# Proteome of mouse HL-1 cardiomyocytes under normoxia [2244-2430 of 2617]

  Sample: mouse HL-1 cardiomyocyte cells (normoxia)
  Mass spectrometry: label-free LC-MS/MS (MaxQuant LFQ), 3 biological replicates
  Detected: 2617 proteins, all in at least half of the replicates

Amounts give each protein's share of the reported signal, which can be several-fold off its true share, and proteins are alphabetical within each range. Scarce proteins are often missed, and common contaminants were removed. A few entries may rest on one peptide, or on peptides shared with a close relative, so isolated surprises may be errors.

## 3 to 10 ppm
Aak1 (AP2-associated protein kinase 1); Abr/Bcr (Active breakpoint cluster region-related protein); Acot9 (Acyl-coenzyme A thioesterase 9, mitochondrial); Adgre5 (Adhesion G protein-coupled receptor E5); Alkbh3 (Alpha-ketoglutarate-dependent dioxygenase alkB homolog 3); Ap3s1 (AP-3 complex subunit sigma-1); Apip (Methylthioribulose-1-phosphate dehydratase); Apool (MICOS complex subunit Mic27); Arhgef7/Arhgef6 (Rho guanine nucleotide exchange factor 7); Arid2 (AT-rich interactive domain-containing protein 2); Arl2 (ADP-ribosylation factor-like protein 2); Atf1 (Cyclic AMP-dependent transcription factor ATF-1).
Atrx (Transcriptional regulator ATRX); Babam2 (BRISC and BRCA1-A complex member 2); Bid (BH3-interacting domain death agonist); Brd2 (Bromodomain-containing protein 2); Brox (BRO1 domain-containing protein BROX); Ccdc93 (Coiled-coil domain-containing protein 93); Ccnk (Cyclin-K); Ccnt1 (Cyclin-T1); Cd151 (CD151 antigen); Cdk2/Cdk3 (Cyclin-dependent kinase 2); Cdk9/Cdk15/Cdk14 (Cyclin-dependent kinase 9); Chlsn (Cholesin).
Chp1 (Calcineurin B homologous protein 1); Clic5/Clic6 (Chloride intracellular channel protein 5); Cnot3 (CCR4-NOT transcription complex subunit 3); Cnpy3 (Protein canopy homolog 3); Commd2 (COMM domain-containing protein 2); Cpped1 (Serine/threonine-protein phosphatase CPPED1); Cpsf4 (Cleavage and polyadenylation specificity factor subunit 4); Cpsf7 (Cleavage and polyadenylation specificity factor subunit 7); Crabp2/Crabp1 (Cellular retinoic acid-binding protein 2); Crtap (Cartilage-associated protein); Ctcf (Transcriptional repressor CTCF); Ctsz (Cathepsin Z).
Cyrib/Cyria (CYFIP-related Rac1 interactor B); Dap3 (Small ribosomal subunit protein mS29); Ddah1 (N(G),N(G)-dimethylarginine dimethylaminohydrolase 1); Ddi2 (Protein DDI1 homolog 2); Dido1 (Death-inducer obliterator 1); Dnaaf5 (Dynein axonemal assembly factor 5); Dnajc13 (DnaJ heat shock protein family (Hsp40) member C13); Dnajc2 (DnaJ homolog subfamily C member 2); Dnm1 (Dynamin-1); Dpysl4 (Dihydropyrimidinase-related protein 4); Dr1 (Protein Dr1); Eef1e1 (Eukaryotic translation elongation factor 1 epsilon-1).
Ehd1 (EH domain-containing protein 1); Eif4g2 (Eukaryotic translation initiation factor 4 gamma 2); Eif4g3 (Eukaryotic translation initiation factor 4 gamma 3); Elp4 (Elongator complex protein 4); Emc7 (Endoplasmic reticulum membrane protein complex subunit 7); Enoph1 (Enolase-phosphatase E1); Epn2 (Epsin-2); Eps15 (Epidermal growth factor receptor substrate 15); Erc1/Erc2 (ELKS/Rab6-interacting/CAST family member 1); Exoc1 (Exocyst complex component 1); Faf1 (FAS-associated factor 1); Fam136a (Protein FAM136A).
Fam3c (Protein FAM3C); Fen1 (Flap endonuclease 1); Fis1 (Mitochondrial fission 1 protein); Flot2 (Flotillin-2); Fn1 (Fibronectin); Ftl1 (Ferritin light chain 1); Fyco1 (FYVE and coiled-coil domain-containing protein 1); Glyr1 (Cytokine-like nuclear factor N-PAC); Gnl1 (Guanine nucleotide-binding protein-like 1); Golga3 (Golgin subfamily A member 3); Gtse1 (G2 and S phase-expressed protein 1); Hmox1 (Heme oxygenase 1).
Hook3 (Protein Hook homolog 3); Idi1 (Isopentenyl-diphosphate Delta-isomerase 1); Ints7 (Integrator complex subunit 7); Ivns1abp (Influenza virus NS1A-binding protein homolog); Jund (Transcription factor JunD); Kctd5 (BTB/POZ domain-containing protein KCTD5); Kdm1a (Lysine-specific histone demethylase 1A); Kif2c (Kinesin-like protein KIF2C); Ktn1 (Kinectin 1); Limd1 (LIM domain-containing protein 1); Llph (Protein LLP homolog); Lmbrd1 (Lysosomal cobalamin transport escort protein LMBD1).
Lmf2 (Lipase maturation factor 2); Lrrfip2 (Leucine-rich repeat flightless-interacting protein 2); Ly6a (Lymphocyte antigen 6A-2/6E-1); Lyrm4 (LYR motif-containing protein 4); Marcksl1 (MARCKS-related protein); Mbnl2 (Muscleblind-like protein 2); Mea1 (Male-enhanced antigen 1); Mfap1b/Mfap1a (Microfibrillar-associated protein 1B); Mgat4b (Alpha-1,3-mannosyl-glycoprotein 4-beta-N-acetylglucosaminyltransferase B); Micu2 (Calcium uptake protein 2, mitochondrial); Mpi (Mannose-6-phosphate isomerase); Mprip (Myosin phosphatase Rho-interacting protein).
Mre11 (Double-strand break repair protein MRE11); Mri1 (Methylthioribose-1-phosphate isomerase); Mrpl13 (Large ribosomal subunit protein uL13m); Mrtfb (Myocardin-related transcription factor B); Msto1 (Protein misato homolog 1); Naa15/Naa16 (N-alpha-acetyltransferase 15, NatA auxiliary subunit); Napg (Gamma-soluble NSF attachment protein); Nfic (Nuclear factor 1 C-type); Nfs1 (Cysteine desulfurase); Nfu1 (NFU1 iron-sulfur cluster scaffold homolog, mitochondrial); Nisch (Nischarin); Npc1 (NPC intracellular cholesterol transporter 1).
Nqo2 (Ribosyldihydronicotinamide dehydrogenase [quinone]); Nr3c1 (Glucocorticoid receptor); Nrbp1 (Nuclear receptor-binding protein); Nudt2 (Bis(5'-nucleosyl)-tetraphosphatase [asymmetrical]); Nxf1 (Nuclear RNA export factor 1); Osbp (Oxysterol-binding protein 1); Osbpl9 (Oxysterol-binding protein-related protein 9); Parp10 (Protein mono-ADP-ribosyltransferase PARP10); Parvb (Beta-parvin); Pbk (Lymphokine-activated killer T-cell-originated protein kinase); Pdhx (Pyruvate dehydrogenase protein X component, mitochondrial); Pex5 (Peroxisomal targeting signal 1 receptor).
Pfdn4 (Prefoldin subunit 4); Pgm3 (Phosphoacetylglucosamine mutase); Phldb1 (Pleckstrin homology-like domain family B member 1); Pi4k2a (Phosphatidylinositol 4-kinase type 2-alpha); Pih1d1 (PIH1 domain-containing protein 1); Plau (Urokinase-type plasminogen activator); Pofut2 (GDP-fucose protein O-fucosyltransferase 2); Pole4 (DNA polymerase epsilon subunit 4); Polr2i (DNA-directed RNA polymerase II subunit RPB9); Ppil4 (Peptidyl-prolyl cis-trans isomerase-like 4); Ppme1 (Protein phosphatase methylesterase 1); Ppp1r13l (RelA-associated inhibitor).
Ppp6r3 (Serine/threonine-protein phosphatase 6 regulatory subunit 3); Psmb8 (Proteasome subunit beta type-8); Psme4 (Proteasome activator complex subunit 4); Ptbp2 (Polypyrimidine tract-binding protein 2); Ptk2 (Focal adhesion kinase 1); Pwp2 (Periodic tryptophan protein 2 homolog); Q3U6N9 (UPF0488 protein C8orf33 homolog); Q6PIU9 (Uncharacterized protein FLJ45252 homolog); Rab35 (Ras-related protein Rab-35); Rabep2 (Rab GTPase-binding effector protein 2); Rbm22 (Pre-mRNA-splicing factor RBM22); Rcn3 (Reticulocalbin-3).
Ripk3 (Receptor-interacting serine/threonine-protein kinase 3); Rps12 (Small ribosomal subunit protein eS12); Sart3 (Spliceosome associated factor 3, U4/U6 recycling protein); Sdf2l1 (Stromal cell-derived factor 2-like protein 1); Senp3 (Sentrin-specific protease 3); Serhl (Serine hydrolase-like protein); Sh3glb2 (Endophilin-B2); Slain2 (SLAIN motif-containing protein 2); Slc25a12 (Electrogenic aspartate/glutamate antiporter SLC25A12, mitochondrial); Sms (Spermine synthase); Snap47 (Synaptosomal-associated protein 47); Snapin (SNARE-associated protein Snapin).
Sptlc1 (Serine palmitoyltransferase 1); Srp14 (Signal recognition particle 14 kDa protein); Stau1 (Double-stranded RNA-binding protein Staufen homolog 1); Stk39 (STE20/SPS1-related proline-alanine-rich protein kinase); Stx4 (Syntaxin-4); Syne3/Ccpg1 (Nesprin-3); Sypl1 (Synaptophysin-like protein 1); Taco1 (Translational activator of cytochrome c oxidase 1); Tbl1xr1 (F-box-like/WD repeat-containing protein TBL1XR1); Tecr (Very-long-chain enoyl-CoA reductase); Thoc1 (THO complex subunit 1); Thyn1 (Thymocyte nuclear protein 1).
Tk1 (Thymidine kinase, cytosolic); Tmed9 (Transmembrane emp24 domain-containing protein 9); Tnrc6b (Trinucleotide repeat-containing gene 6B protein); Trappc11 (Trafficking protein particle complex subunit 11); Trio/Kalrn (Triple functional domain protein); Tsen15 (tRNA-splicing endonuclease subunit Sen15); Tubgcp2 (Gamma-tubulin complex component 2); Tubgcp6 (Gamma-tubulin complex component 6); Ube2g2 (Ubiquitin-conjugating enzyme E2 G2); Upp1 (Uridine phosphorylase 1); Urod (Uroporphyrinogen decarboxylase); Usp8 (Ubiquitin carboxyl-terminal hydrolase 8).
Vps13c (Intermembrane lipid transfer protein VPS13C); Vps26b (Vacuolar protein sorting-associated protein 26B); Vps29 (Vacuolar protein sorting-associated protein 29); Wdr11 (WD repeat-containing protein 11); Wdr33 (pre-mRNA 3' end processing protein WDR33); Xpot (Exportin-T); Zcrb1 (Zinc finger CCHC-type and RNA-binding motif-containing protein 1).